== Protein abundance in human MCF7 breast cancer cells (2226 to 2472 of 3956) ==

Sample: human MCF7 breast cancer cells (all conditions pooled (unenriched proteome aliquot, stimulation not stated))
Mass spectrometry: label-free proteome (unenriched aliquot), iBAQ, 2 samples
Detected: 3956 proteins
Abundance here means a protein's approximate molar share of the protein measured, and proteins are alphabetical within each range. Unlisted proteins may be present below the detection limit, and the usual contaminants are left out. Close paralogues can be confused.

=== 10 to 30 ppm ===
Gene name	Protein
ABCF3	ATP-binding cassette sub-family F member 3
ABHD10	Palmitoyl-protein thioesterase ABHD10, mitochondrial
ABHD16A	Phosphatidylserine lipase ABHD16A
ABRAXAS2	BRISC complex subunit Abraxas 2
ACOX1	Peroxisomal acyl-coenzyme A oxidase 1
ACTA1/ACTC1/ACTG2/…	Actin, alpha skeletal muscle
ACY1	Aminoacylase-1
AKAP10	A-kinase anchor protein 10, mitochondrial
AKAP8L	A-kinase anchor protein 8-like
ALDH4A1	Delta-1-pyrroline-5-carboxylate dehydrogenase, mitochondrial
ANKMY2	Ankyrin repeat and MYND domain-containing protein 2
ANO1	Anoctamin-1
ARFIP2	Arfaptin-2
ARHGEF1	Rho guanine nucleotide exchange factor 1
ATP13A1	Endoplasmic reticulum transmembrane helix translocase
ATP6V1B2	V-type proton ATPase subunit B, brain isoform
BDH2	Dehydrogenase/reductase SDR family member 6
BLOC1S1	Biogenesis of lysosome-related organelles complex 1 subunit 1
BRIX1	Ribosome biogenesis protein BRX1 homolog
BSCL2	Seipin
C11orf68	UPF0696 protein C11orf68
C2orf49	Ashwin
CASP2	Caspase-2
CAST	Calpastatin
CCDC12	Coiled-coil domain-containing protein 12
CDC26	Anaphase-promoting complex subunit CDC26
CDC42BPB	Serine/threonine-protein kinase MRCK beta
CDC5L	Cell division cycle 5-like protein
CERT1	Ceramide transfer protein
CETN2	Centrin-2
CHD1L	Chromodomain-helicase-DNA-binding protein 1-like
CLIC3	Chloride intracellular channel protein 3
CLPB	Mitochondrial disaggregase
CNOT6L/CNOT6	CCR4-NOT transcription complex subunit 6-like
COMMD10	COMM domain-containing protein 10
CPSF1	Cleavage and polyadenylation specificity factor subunit 1
CROT	Peroxisomal carnitine O-octanoyltransferase
CRYM	Ketimine reductase mu-crystallin
CTSC	Dipeptidyl peptidase 1
CTSH	Pro-cathepsin H
CUL1	Cullin-1
CYP51A1	Lanosterol 14-alpha demethylase
DBN1	Drebrin
DDB2	DNA damage-binding protein 2
DHX36	ATP-dependent DNA/RNA helicase DHX36
DLG1	Disks large homolog 1
DNAJC19	Mitochondrial import inner membrane translocase subunit TIM14
DNAJC2	DnaJ homolog subfamily C member 2
DPF2	Zinc finger protein ubi-d4
DTL	Denticleless protein homolog
ECE1	Endothelin-converting enzyme 1
ECI2	Enoyl-CoA delta isomerase 2
EIF2B5	Translation initiation factor eIF2B subunit epsilon
ELP1	Elongator complex protein 1
EPB41L2	Band 4.1-like protein 2
EPB41L5	Band 4.1-like protein 5
EPN1	Epsin-1
EXOC2	Exocyst complex component 2
EXOC3	Exocyst complex component 3
EXOC4	Exocyst complex component 4
EXOC5	Exocyst complex component 5
EXOC7	Exocyst complex component 7
EXOSC7	Exosome complex component RRP42
FAHD2A	Oxaloacetate tautomerase FAHD2A, mitochondrial
FAM114A2	Protein FAM114A2
FAM177A1	Protein FAM177A1
FAM91A1	Protein FAM91A1
FBL	rRNA 2'-O-methyltransferase fibrillarin
FBXO7	F-box only protein 7
FECH	Ferrochelatase, mitochondrial
FIP1L1	Pre-mRNA 3'-end-processing factor FIP1
FLAD1	FAD synthase
FNTA	Protein farnesyltransferase/geranylgeranyltransferase type-1 subunit alpha
FUCA1	Tissue alpha-L-fucosidase
GALK2	N-acetylgalactosamine kinase
GAPVD1	GTPase-activating protein and VPS9 domain-containing protein 1
GATD1	Glutamine amidotransferase-like class 1 domain-containing protein 1
GINS2	DNA replication complex GINS protein PSF2
GLUL	Glutamine synthetase
GPAA1	GPI-anchor transamidase component GPAA1
GRIPAP1	GRIP1-associated protein 1
GTF2E2	Transcription initiation factor IIE subunit beta
GYS1	Glycogen [starch] synthase, muscle
H1-3	Histone H1.3
H7C2G1	Carboxyl-terminal PDZ ligand of neuronal nitric oxide synthase protein
HBS1L	HBS1-like protein
HCFC1	Host cell factor 1
HDGFL2	Hepatoma-derived growth factor-related protein 2
HID1	Protein HID1
HSF1	Heat shock factor protein 1
IGBP1	Immunoglobulin-binding protein 1
ILVBL	2-hydroxyacyl-CoA lyase 2
IMPA1	Inositol monophosphatase 1
IRF3	Interferon regulatory factor 3
IRGQ	Immunity-related GTPase family Q protein
JPT2	Jupiter microtubule associated homolog 2
KIF2A	Kinesin-like protein KIF2A
KPNA4	Importin subunit alpha-3
KYAT3	Kynurenine--oxoglutarate transaminase 3
LDAH	Lipid droplet-associated hydrolase
LEMD3	Inner nuclear membrane protein Man1
LIG1	DNA ligase 1
LMAN2L	VIP36-like protein
LNPEP	Leucyl-cystinyl aminopeptidase
LNPK	Endoplasmic reticulum junction formation protein lunapark
LPCAT3	Lysophospholipid acyltransferase 5
LRATD2	Protein LRATD2
LSG1	Large subunit GTPase 1 homolog
LSM14A	Protein LSM14 homolog A
LSM4	U6 snRNA-associated Sm-like protein LSm4
LZIC	Protein LZIC
M0QYT0	RRM domain-containing protein
MAIP1	m-AAA protease-interacting protein 1, mitochondrial
MAP4	Microtubule-associated protein 4
MAPT	Microtubule-associated protein tau
MEAK7	MTOR-associated protein MEAK7
MEMO1	Protein MEMO1
METAP1	Methionine aminopeptidase 1
METTL1	tRNA (guanine-N(7)-)-methyltransferase
METTL13	eEF1A lysine and N-terminal methyltransferase
MKRN2	E3 ubiquitin-protein ligase makorin-2
MOCS3	Adenylyltransferase and sulfurtransferase MOCS3
MOV10	Helicase MOV-10
MRPL10	Large ribosomal subunit protein uL10m
MRPL16	Large ribosomal subunit protein uL16m
MRPL23	Large ribosomal subunit protein uL23m
MRPS17	Small ribosomal subunit protein uS17m
MRPS31	Small ribosomal subunit protein mS31
MRPS35	Small ribosomal subunit protein mS35
MSMO1	Methylsterol monooxygenase 1
MTARC2	Mitochondrial amidoxime reducing component 2
MYBBP1A	Myb-binding protein 1A
NACC1	Nucleus accumbens-associated protein 1
NCAPD2	Condensin complex subunit 1
NCAPG	Condensin complex subunit 3
NCK1	SH2/SH3 adapter protein NCK1
NCSTN	Nicastrin
NMI	N-myc-interactor
NOL9	Polynucleotide 5'-hydroxyl-kinase NOL9
NPEPL1	Probable aminopeptidase NPEPL1
NT5DC1	5'-nucleotidase domain-containing protein 1
NUMA1	Nuclear mitotic apparatus protein 1
NUP155	Nuclear pore complex protein Nup155
OGT	UDP-N-acetylglucosamine--peptide N-acetylglucosaminyltransferase 110 kDa subunit
OSBPL2	Oxysterol-binding protein-related protein 2
OSBPL8	Oxysterol-binding protein-related protein 8
OSGEP	tRNA N6-adenosine threonylcarbamoyltransferase
PAPOLA	Poly(A) polymerase alpha
PARVA	Alpha-parvin
PBXIP1	Pre-B-cell leukemia transcription factor-interacting protein 1
PDCL	Phosducin-like protein
PDS5A	Sister chromatid cohesion protein PDS5 homolog A
PELP1	Proline-, glutamic acid- and leucine-rich protein 1
PHF6	PHD finger protein 6
PISD	Phosphatidylserine decarboxylase proenzyme, mitochondrial
PITHD1	PITH domain-containing protein 1
PKN1	Serine/threonine-protein kinase N1
PKP3	Plakophilin-3
PLBD2	Putative phospholipase B-like 2
PLCB3	1-phosphatidylinositol 4,5-bisphosphate phosphodiesterase beta-3
PLCG1	1-phosphatidylinositol 4,5-bisphosphate phosphodiesterase gamma-1
PNN	Pinin
POLR2B	DNA-directed RNA polymerase II subunit RPB2
PON2	Serum paraoxonase/arylesterase 2
PPP1R16A	Protein phosphatase 1 regulatory subunit 16A
PREB	Guanine nucleotide-exchange factor SEC12
PRKRA	Interferon-inducible double-stranded RNA-dependent protein kinase activator A
PRMT3	Protein arginine N-methyltransferase 3
PRORP	Mitochondrial ribonuclease P catalytic subunit
PRPF18	Pre-mRNA-splicing factor 18
PTK2	Focal adhesion kinase 1
PTPRF	Receptor-type tyrosine-protein phosphatase F
PXN	Paxillin
QDPR	Dihydropteridine reductase
RABEP1	Rab GTPase-binding effector protein 1
RAF1	RAF proto-oncogene serine/threonine-protein kinase
RAVER1	Ribonucleoprotein PTB-binding 1
RBM26	RNA-binding protein 26
REPS1	RalBP1-associated Eps domain-containing protein 1
RETREG3	Reticulophagy regulator 3
RIGI	Antiviral innate immune response receptor RIG-I
RIPK1	Receptor-interacting serine/threonine-protein kinase 1
RNMT	mRNA cap guanine-N(7) methyltransferase
ROCK2	Rho-associated protein kinase 2
RPS6KA1	Ribosomal protein S6 kinase alpha-1
RTL8C/RTL8A/RTL8B	Retrotransposon Gag-like protein 8C
RTN2	Reticulon-2
RWDD1	RWD domain-containing protein 1
S100A14	Protein S100-A14
SAP30BP	SAP30-binding protein
SART1	U4/U6.U5 tri-snRNP-associated protein 1
SART3	Spliceosome associated factor 3, U4/U6 recycling protein
SCAF4	SR-related and CTD-associated factor 4
SCN4A	Sodium channel protein type 4 subunit alpha
SCRN2	Secernin-2
SDSL	Serine dehydratase-like
SEPTIN5	Septin-5
SERPINB5	Serpin B5
SGMS1	Phosphatidylcholine:ceramide cholinephosphotransferase 1
SLC35E1	Solute carrier family 35 member E1
SLC4A1AP	Kanadaptin
SLC7A2	Cationic amino acid transporter 2
SNX24	Sorting nexin-24
SRPRA	Signal recognition particle receptor subunit alpha
SSNA1	Microtubule nucleation factor SSNA1
STAP2	Signal-transducing adaptor protein 2
STC2	Stanniocalcin-2
STK3	Serine/threonine-protein kinase 3
STRN	Striatin
STX5	Syntaxin-5
STX7	Syntaxin-7
TAF15	TATA-binding protein-associated factor 2N
TAGLN	Transgelin
TBC1D9B	TBC1 domain family member 9B
TBRG4	FAST kinase domain-containing protein 4
THOC2	THO complex subunit 2
TMED5	Transmembrane emp24 domain-containing protein 5
TMEM256	Transmembrane protein 256
TMEM65	Transmembrane protein 65
TRAF2	TNF receptor-associated factor 2
TRIP6	Thyroid receptor-interacting protein 6
TRMT61A	tRNA (adenine(58)-N(1))-methyltransferase catalytic subunit TRMT61A
TSC22D4	TSC22 domain family protein 4
TSR1	Pre-rRNA-processing protein TSR1 homolog
TUBG1/TUBG2	Tubulin gamma-1 chain
TWF2	Twinfilin-2
TXLNA	Alpha-taxilin
TXNDC9	Thioredoxin domain-containing protein 9
UBAC2	Ubiquitin-associated domain-containing protein 2
UBE2Q1	Ubiquitin-conjugating enzyme E2 Q1
UBE2S	Ubiquitin-conjugating enzyme E2 S
UBR7	Putative E3 ubiquitin-protein ligase UBR7
UFSP2	Ufm1-specific protease 2
UPF2	Regulator of nonsense transcripts 2
UPF3B	Regulator of nonsense transcripts 3B
UQCC2	Ubiquinol-cytochrome c reductase complex assembly factor 2
UROD	Uroporphyrinogen decarboxylase
USP15	Ubiquitin carboxyl-terminal hydrolase 15
USP8	Ubiquitin carboxyl-terminal hydrolase 8
WASHC5	WASH complex subunit 5
WRNIP1	ATPase WRNIP1
XRCC1	DNA repair protein XRCC1
YTHDF3	YTH domain-containing family protein 3
ZC3H15	Zinc finger CCCH domain-containing protein 15
ZNF185	Zinc finger protein 185
ZNG1A/ZNG1B	Zinc-regulated GTPase metalloprotein activator 1A
ZPR1	Zinc finger protein ZPR1